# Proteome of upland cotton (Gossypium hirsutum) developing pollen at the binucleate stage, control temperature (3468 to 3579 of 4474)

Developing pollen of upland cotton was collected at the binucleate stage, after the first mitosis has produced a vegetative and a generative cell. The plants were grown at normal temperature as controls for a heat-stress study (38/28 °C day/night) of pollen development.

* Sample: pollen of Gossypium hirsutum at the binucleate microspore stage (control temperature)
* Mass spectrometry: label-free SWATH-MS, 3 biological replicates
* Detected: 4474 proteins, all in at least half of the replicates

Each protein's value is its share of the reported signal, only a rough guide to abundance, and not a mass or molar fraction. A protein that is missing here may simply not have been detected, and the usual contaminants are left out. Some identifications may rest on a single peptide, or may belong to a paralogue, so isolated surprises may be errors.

Gene or accession,Protein id,Protein,Share (ppm)
LOC107893401,A0A1U8IDJ4,Histone deacetylase 2 isoform X1,11
LOC107898520,A0A1U8IMY0,Ras-related protein RABH1e,11
A0A1U8NCZ6,A0A1U8NCZ6,,11
LOC107915745,A0A1U8KI66,glutamate--tRNA ligase,11
LOC107951248,A0A1U8NS93,LYR motif-containing protein 4,11
LOC107913117,A0A1U8K3M1,33 kDa subunit of oxygen evolving system of photosystem II,11
LOC107907001,A0A1U8JHD2,Uncharacterized protein isoform X1,11
A0A1U8JZH3,A0A1U8JZH3,,11
A0A1U8PHS4,A0A1U8PHS4,,11
LOC107898358,A0A1U8IMM5,Uncharacterized protein isoform X2,11
LOC107924670,A0A1U8L7Y0,acetyl-CoA C-acyltransferase,11
LOC107940825,A0A1U8MSH7,Monosaccharide-sensing protein 2,11
LOC107914617,A0A1U8KEE3,Lysine--tRNA ligase,11
LOC107903402,A0A1U8J3L2,LOW QUALITY PROTEIN: proteasome activator subunit 4-like,11
LOC107925215,A0A1U8L9R0,Heat shock 70 kDa protein 16 isoform X2,11
LOC107886462,A0A1U8HIN7,REF/SRPP-like protein At1g67360,11
LOC107945864,A0A1U8N949,Protein TSS isoform X2,11
LOC107929891,A0A1U8LQQ1,Desiccation-related protein PCC13-62,11
A0A1U8ILQ0,A0A1U8ILQ0,,11
LOC107903554,A0A1U8JA80,Norbelladine synthase,11
LOC107926847,A0A1U8LIL9,Cytochrome c oxidase subunit 5C,11
LOC107950509,A0A1U8NPE3,"Chaperone protein dnaJ GFA2, mitochondrial",11
LOC107928868,A0A1U8LQZ8,EC protein homolog,11
LOC107947071,A0A1U8NDK7,"Translation initiation factor IF-1, chloroplastic",11
LOC107917577,A0A1U8KNV2,"Calcium uptake protein, mitochondrial",11
LOC107925085,A0A1U8LCM9,"Vacuolar protein sorting-associated protein 54, chloroplastic",11
LOC107954298,A0A1U8P503,Protein AE7,11
LOC107927491,A0A1U8LKS8,Probable transcription factor PosF21,11
LOC107928354,A0A1U8LKB2,LOW QUALITY PROTEIN: alcohol dehydrogenase-like 6,11
LOC107939587,A0A1U8MNJ8,non-specific serine/threonine protein kinase,11
A0A1U8MY79,A0A1U8MY79,,11
LOC107926742,A0A1U8LEZ7,RNA-binding protein 42,11
LOC107960377,A0A1U8PLX9,Biotin carboxyl carrier protein of acetyl-CoA carboxylase,11
LOC107916207,A0A1U8KEA5,ATP citrate synthase,11
LOC107918701,A0A1U8KMU9,Mavicyanin,11
LOC107955470,A0A1U8P6B0,"Protein OSB2, chloroplastic",11
LOC107922480,A0A1U8L3U9,Target of rapamycin complex subunit LST8,11
LOC107914436,A0A1U8K8M4,Probable methyltransferase PMT24,11
LOC107913264,A0A1U8K442,Subtilisin-like protease SBT1.7,11
LOC107946708,A0A1U8NF87,Poly(U)-specific endoribonuclease-A,11
LOC107942119,A0A1U8MWP2,Ribosome production factor 2 homolog,11
LOC107953413,A0A1U8P1J2,DUF7798 domain-containing protein,11
LOC107909237,A0A1U8JPK8,plastoquinol--plastocyanin reductase,11
LOC107916604,A0A1U8KL03,Serine-rich adhesin for platelets isoform X1,11
LOC107892814,A0A1U8IAQ5,Uncharacterized protein At5g39570,11
LOC107945219,A0A1U8N9Y8,Glycine cleavage system H protein,11
LOC107924592,A0A1U8L7L5,CTP synthase,11
LOC107913595,A0A1U8K5C9,Probable pectinesterase/pectinesterase inhibitor 51,11
LOC107907472,A0A1U8JPX9,LOW QUALITY PROTEIN: ADP-ribosylation factor 1,11
LOC107939204,A0A1U8MMC8,"Reticulon-4-interacting protein 1 homolog, mitochondrial-like",11
LOC107934999,A0A1U8M8D5,inorganic diphosphatase,11
LOC107946662,A0A1U8NC17,Protein IWS1 homolog 1,11
LOC107931570,A0A1U8LWL6,tRNA (guanine-N(7)-)-methyltransferase non-catalytic subunit,11
LOC107912571,A0A1U8K5Q0,60S ribosomal protein L13a-4,11
LOC107903109,A0A1U8J2T1,Cell wall / vacuolar inhibitor of fructosidase 1,11
LOC107945902,A0A1U8N8V2,Cytochrome b5,11
LOC107939038,A0A1U8MQJ7,Far upstream element-binding protein 2,11
A0A1U8KL64,A0A1U8KL64,,11
LOC107898564,A0A1U8IUF9,phenylalanine--tRNA ligase,11
LOC107936317,A0A1U8MG12,Syntaxin-132,11
A0A1U8NW86,A0A1U8NW86,,11
LOC107958034,A0A1U8PDB5,Ubiquitin thioesterase OTU,11
LOC107963738,A0A1U8PZG6,Protein phosphatase 1 regulatory inhibitor subunit PPP1R8 homolog isoform X4,11
LOC107890561,A0A1U8HWZ4,Endochitinase EP3,10
LOC107905417,A0A1U8JB47,Deoxyuridine 5'-triphosphate nucleotidohydrolase,10
LOC107898636,A0A1U8IUP4,Kinesin-like protein KIN-14B isoform X2,10
A0A1U8KRE3,A0A1U8KRE3,,10
LOC107958208,A0A1U8PGR2,Protein FREE1,10
LOC107906099,A0A1U8JJH0,Beta-galactosidase,10
LOC107938295,A0A1U8MMZ1,"Dynein beta chain, ciliary-like",10
LOC107933744,A0A1U8M3Y7,DNA-binding protein S1FA,10
LOC107891319,A0A1U8HZY2,Transcription initiation factor IIB-2,10
LOC107957134,A0A1U8PA30,5'-deoxynucleotidase,10
LOC107906349,A0A1U8JKH9,Calcium-transporting ATPase,10
LOC107888519,A0A1U8HW27,DNA replication licensing factor MCM2,10
LOC107922811,A0A1U8L5R6,Peptidyl-prolyl cis-trans isomerase,10
LOC107910269,A0A1U8JTE6,Lysine--tRNA ligase,10
LOC107945865,A0A1U8NCE5,Pyruvate kinase,10
LOC107928893,A0A1U8LMB6,Protein CYPRO4,10
A0A1U8KP81,A0A1U8KP81,,10
LOC107958201,A0A1U8PE07,DNA/RNA-binding protein Alba-like domain-containing protein,10
LOC107947132,A0A1U8NDT3,glycerate dehydrogenase,10
LOC107893468,A0A1U8I6V2,Transmembrane 9 superfamily member,10
A0A1U8N003,A0A1U8N003,,10
LOC107923046,A0A1U8L6H2,Exosome complex component RRP41 homolog,10
A0A1U8IY55,A0A1U8IY55,,10
LOC107924513,A0A1U8LBG8,N-terminal acetyltransferase A complex catalytic subunit NAA10,10
LOC107896482,A0A1U8IG99,RNA-binding NOB1-like protein,10
A0A1U8K7A1,A0A1U8K7A1,,10
LOC107911856,A0A1U8K2U1,Nucleolin,10
LOC107954367,A0A1U8P2G6,Cytochrome c oxidase subunit 5C,10
LOC107925151,A0A1U8LDH6,YTH domain-containing family protein,10
LOC107929474,A0A1U8LT58,Uncharacterized protein,10
LOC107948935,A0A1U8NJ27,Histone acetyltransferase KAT6A,10
LOC107911368,A0A1U8JWP6,Pectinesterase,10
LOC107949050,A0A1U8NJQ7,Outer envelope protein 61,10
LOC107925364,A0A1U8LA91,Partner of Y14 and mago,10
LOC107914825,A0A1U8KA51,Glutaredoxin-dependent peroxiredoxin,10
LOC107954830,A0A1U8P6R6,Eukaryotic peptide chain release factor subunit 1-3,10
LOC107906352,A0A1U8JKI4,Uncharacterized protein isoform X1,10
LOC107958198,A0A1U8PE02,protein-disulfide reductase,10
PPD1,E5LBM4,PsbP domain protein 1,10
LOC107910290,A0A1U8JTH9,Peroxidase,10
LOC107946885,A0A1U8NCX1,Protein MEI2-like 1,10
LOC107898134,A0A1U8IM14,Probable pectinesterase/pectinesterase inhibitor 21 isoform X1,10
LOC107948575,A0A1U8NIG9,Gamma-tubulin complex component 3,10
LOC107949226,A0A1U8NND9,Cellulose synthase-like protein D4 isoform X2,10
LOC107900776,A0A1U8J176,Cytochrome c oxidase subunit 6b-1 isoform X1,10
LOC107926735,A0A1U8LEZ1,Perakine reductase,10
LOC107923656,A0A1U8L7G5,Late embryogenesis abundant protein 3,10
LOC107953604,A0A1U8P267,4a-hydroxytetrahydrobiopterin dehydratase,9.9
LOC107912764,A0A1U8K6F8,Histone chaperone ASF1B,9.9